Oryza sativa CDT5 – Protein CADMIUM TOLERANCE 5 [B9FMS2]

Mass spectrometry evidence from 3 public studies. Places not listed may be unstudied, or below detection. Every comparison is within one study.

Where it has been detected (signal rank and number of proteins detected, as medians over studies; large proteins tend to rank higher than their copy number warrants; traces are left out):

leaf  rank 3200 of 7700 (2 studies, 2400 to 4100)

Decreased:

leaves of two-week-old hydroponically grown rice plants | 150 mM NaCl (12 h) vs untreated | 1.5× (n=3)

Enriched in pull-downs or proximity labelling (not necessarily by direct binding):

pull-downs from native extracts of 2-week-old rice seedlings | pull-down from GPX1-overexpressing line vs wild type | 3.9× (n=3)